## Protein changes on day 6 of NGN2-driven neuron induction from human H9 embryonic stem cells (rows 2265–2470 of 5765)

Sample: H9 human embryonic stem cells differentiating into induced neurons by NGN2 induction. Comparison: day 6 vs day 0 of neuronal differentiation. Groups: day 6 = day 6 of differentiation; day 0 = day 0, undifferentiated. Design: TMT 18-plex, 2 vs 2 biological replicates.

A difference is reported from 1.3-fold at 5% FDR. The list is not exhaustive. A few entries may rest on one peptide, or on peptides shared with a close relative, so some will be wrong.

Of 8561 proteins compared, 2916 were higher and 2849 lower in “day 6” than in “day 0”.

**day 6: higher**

| gene | accession | fold change |
| --- | --- | --- |
| BRF1 | Q92994 | 2.3× |
| AIP | O00170 | 2.3× |
| STK38 | Q15208 | 2.3× |
| QDPR | P09417 | 2.3× |
| DGCR6 | Q14129 | 2.3× |
| SLC25A35 | Q3KQZ1 | 2.3× |
| NCSTN | Q92542 | 2.3× |
| ARHGAP21 | Q5T5U3 | 2.3× |
| MTFR1L | Q9H019 | 2.3× |
| ANGPTL2 | Q9UKU9 | 2.3× |
| UVRAG | Q9P2Y5 | 2.3× |
| ENDOD1 | O94919 | 2.3× |
| NAPA | P54920 | 2.3× |
| APPBP2 | Q92624 | 2.3× |
| GBE1 | Q04446 | 2.3× |
| ACADVL | P49748 | 2.3× |
| CAPN7 | Q9Y6W3 | 2.3× |
| DCK | P27707 | 2.3× |
| PRKCG | P05129 | 2.3× |
| WDR17 | Q8IZU2 | 2.3× |
| PRKAR2A | P13861 | 2.3× |
| HTRA2 | O43464 | 2.3× |
| HLCS | P50747 | 2.3× |
| GTF2A1 | P52655 | 2.3× |
| GUK1 | Q16774 | 2.3× |
| KBTBD11 | O94819 | 2.3× |
| TP53I13 | Q8NBR0 | 2.3× |
| APBA2 | Q99767 | 2.3× |
| ENGASE | Q8NFI3 | 2.3× |
| AZI2 | Q9H6S1 | 2.3× |
| RPS6KA5 | O75582 | 2.3× |
| NEK9 | Q8TD19 | 2.3× |
| C11orf54 | Q9H0W9 | 2.3× |
| MARCKSL1 | P49006 | 2.3× |
| RHOBTB3 | O94955 | 2.3× |
| LRCH1 | Q9Y2L9 | 2.3× |
| GPATCH11 | Q8N954 | 2.3× |
| R3HDM2 | Q9Y2K5 | 2.3× |
| ANKH | Q9HCJ1 | 2.3× |
| SARDH | Q9UL12 | 2.3× |
| CAMKK1 | Q8N5S9 | 2.3× |
| WDR48 | Q8TAF3 | 2.3× |
| KAT14 | Q9H8E8 | 2.3× |
| FCSK | Q8N0W3 | 2.3× |
| DCTN3 | O75935 | 2.3× |
| PLEKHA6 | Q9Y2H5 | 2.3× |
| SOS1 | Q07889 | 2.3× |
| CSGALNACT2 | Q8N6G5 | 2.3× |
| SPECC1L | Q69YQ0 | 2.3× |
| VTI1A | Q96AJ9 | 2.3× |
| BCDIN3D | Q7Z5W3 | 2.3× |
| CTNND2 | Q9UQB3 | 2.3× |
| RALBP1 | Q15311 | 2.3× |
| COMMD5 | Q9GZQ3 | 2.3× |
| ECI1 | P42126 | 2.2× |
| TMEM65 | Q6PI78 | 2.2× |
| LINC00526 | Q96FQ7 | 2.2× |
| OCRL | Q01968 | 2.2× |
| LONRF2 | Q1L5Z9 | 2.2× |
| DNMBP | Q6XZF7 | 2.2× |
| MCFD2 | Q8NI22 | 2.2× |
| CERCAM | Q5T4B2 | 2.2× |
| ACADS | P16219 | 2.2× |
| DUSP15 | Q9H1R2 | 2.2× |
| NDUFS5 | O43920 | 2.2× |
| CAMK2G | Q13555 | 2.2× |
| PSTPIP2 | Q9H939 | 2.2× |
| ASRGL1 | Q7L266 | 2.2× |
| SCCPDH | Q8NBX0 | 2.2× |
| RNFT2 | Q96EX2 | 2.2× |
| FZD3 | Q9NPG1 | 2.2× |
| EFNB1 | P98172 | 2.2× |
| NF2 | P35240 | 2.2× |
| RELL1 | Q8IUW5 | 2.2× |
| WIPI1 | Q5MNZ9 | 2.2× |
| LANCL2 | Q9NS86 | 2.2× |
| DCAF6 | Q58WW2 | 2.2× |
| RALGAPB | Q86X10 | 2.2× |
| BRMS1L | Q5PSV4 | 2.2× |
| NUCB1 | Q02818 | 2.2× |
| MT-ND2 | P03891 | 2.2× |
| FLYWCH2 | Q96CP2 | 2.2× |
| LAMA5 | O15230 | 2.2× |
| PRMT6 | Q96LA8 | 2.2× |
| IDUA | P35475 | 2.2× |
| PTPN3 | P26045 | 2.2× |
| MYLK | Q15746 | 2.2× |
| AP2A2 | O94973 | 2.2× |
| NFKB2 | Q00653 | 2.2× |
| DISP3 | Q9P2K9 | 2.2× |
| MOCS2 | O96007 | 2.2× |
| NUTF2 | P61970 | 2.2× |
| FAHD1 | Q6P587 | 2.2× |
| LRFN3 | Q9BTN0 | 2.2× |
| ASAP2 | O43150 | 2.2× |
| ENC1 | O14682 | 2.2× |
| CLCN6 | P51797 | 2.2× |
| RAPH1 | Q70E73 | 2.2× |
| NUMBL | Q9Y6R0 | 2.2× |
| GPALPP1 | Q8IXQ4 | 2.2× |
| BCAS3 | Q9H6U6 | 2.2× |
| TTC5 | Q8N0Z6 | 2.2× |
| RBM4B | Q9BQ04 | 2.2× |

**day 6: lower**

| symbol | accession | fold change |
| --- | --- | --- |
| MGAT4B | Q9UQ53 | 2.1× |
| KIAA0586 | Q9BVV6 | 2.1× |
| PLCB2 | Q00722 | 2.1× |
| PPP1CC | P36873 | 2.1× |
| QSER1 | A0A3B3IRW6 | 2.1× |
| NIFK | Q9BYG3 | 2.1× |
| DNAJC2 | Q99543 | 2.1× |
| PRRC2C | Q9Y520 | 2.1× |
| ZNF512B | Q96KM6 | 2.1× |
| SURF6 | O75683 | 2.1× |
| ALMS1 | Q8TCU4 | 2.1× |
| USP37 | Q86T82 | 2.1× |
| DLGAP1 | O14490 | 2.1× |
| EEF2K | O00418 | 2.1× |
| FLNA | P21333 | 2.1× |
| PIK3C2A | O00443 | 2.1× |
| SRRM2 | Q9UQ35 | 2.1× |
| CENPV | Q7Z7K6 | 2.1× |
| U2SURP | O15042 | 2.1× |
| ARHGAP12 | Q8IWW6 | 2.1× |
| OTUD6B | Q8N6M0 | 2.1× |
| AKAP1 | Q92667 | 2.1× |
| CHORDC1 | Q9UHD1 | 2.1× |
| NEK2 | P51955 | 2.1× |
| TEDC1 | Q86SX3 | 2.1× |
| RPL23A | P62750 | 2.1× |
| PER1 | O15534 | 2.1× |
| RPL7L1 | Q6DKI1 | 2.1× |
| EIF2S3 | P41091 | 2.1× |
| GART | P22102 | 2.1× |
| KATNAL2 | Q8IYT4 | 2.1× |
| SHC1 | P29353 | 2.1× |
| CDR2 | Q01850 | 2.1× |
| ADNP2 | Q6IQ32 | 2.1× |
| RPL35A | P18077 | 2.1× |
| FBXO5 | Q9UKT4 | 2.1× |
| TENT2 | Q6PIY7 | 2.1× |
| EMC9 | Q9Y3B6 | 2.1× |
| CHGA | P10645 | 2.1× |
| COA7 | Q96BR5 | 2.1× |
| NVL | O15381 | 2.1× |
| NOC4L | Q9BVI4 | 2.1× |
| STRBP | Q96SI9 | 2.1× |
| CCDC137 | Q6PK04 | 2.1× |
| R3HDM4 | Q96D70 | 2.1× |
| RIOX1 | Q9H6W3 | 2.1× |
| FAM117B | Q6P1L5 | 2.1× |
| CDCA3 | Q99618 | 2.1× |
| SLC27A3 | Q5K4L6 | 2.1× |
| NOB1 | Q9ULX3 | 2.1× |
| PHLPP1 | O60346 | 2.1× |
| FMNL1 | O95466 | 2.1× |
| HERC2 | O95714 | 2.1× |
| WDR3 | Q9UNX4 | 2.1× |
| SLC25A39 | Q9BZJ4 | 2.1× |
| LMCD1 | Q9NZU5 | 2.1× |
| CDK2AP1 | O14519 | 2.1× |
| OTUD4 | Q01804 | 2.1× |
| XIAP | P98170 | 2.1× |
| GPBP1 | Q86WP2 | 2.1× |
| PLCG2 | P16885 | 2.1× |
| NUP188 | Q5SRE5 | 2.1× |
| DDX25 | Q9UHL0 | 2.1× |
| RPL7A | P62424 | 2.1× |
| DOCK4 | Q8N1I0 | 2.1× |
| CDYL | Q9Y232 | 2.1× |
| CYP27A1 | Q02318 | 2.1× |
| BIRC6 | Q9NR09 | 2.1× |
| DALRD3 | Q5D0E6 | 2.1× |
| CENPU | Q71F23 | 2.1× |
| NUP205 | Q92621 | 2.1× |
| RPL26L1 | Q9UNX3 | 2.1× |
| BIRC5 | O15392 | 2.1× |
| MAP2K1 | Q02750 | 2.1× |
| HJURP | Q8NCD3 | 2.1× |
| IMP3 | Q9NV31 | 2.1× |
| USP32 | Q8NFA0 | 2.1× |
| POLR1C | O15160 | 2.1× |
| NUP85 | Q9BW27 | 2.1× |
| RIMKLB | Q9ULI2 | 2.1× |
| LNX2 | Q8N448 | 2.1× |
| MAGED4 | Q96JG8 | 2.1× |
| MSH2 | P43246 | 2.1× |
| RPS14 | P62263 | 2× |
| SNAPC1 | Q16533 | 2× |
| TWNK | Q96RR1 | 2× |
| MB21D2 | Q8IYB1 | 2× |
| PXDN | Q92626 | 2× |
| SV2A | Q7L0J3 | 2× |
| PUS7L | Q9H0K6 | 2× |
| RPL38 | P63173 | 2× |
| NPTX1 | Q15818 | 2× |
| FAM234B | A2RU67 | 2× |
| GALNT17 | Q6IS24 | 2× |
| RPS5 | P46782 | 2× |
| PI4K2B | Q8TCG2 | 2× |
| QPCTL | Q9NXS2 | 2× |
| EHMT2 | Q96KQ7 | 2× |
| YBX3 | P16989 | 2× |
| MAP3K5 | Q99683 | 2× |
| RPL13A | P40429 | 2× |
| EBNA1BP2 | Q99848 | 2× |
| WDHD1 | O75717 | 2× |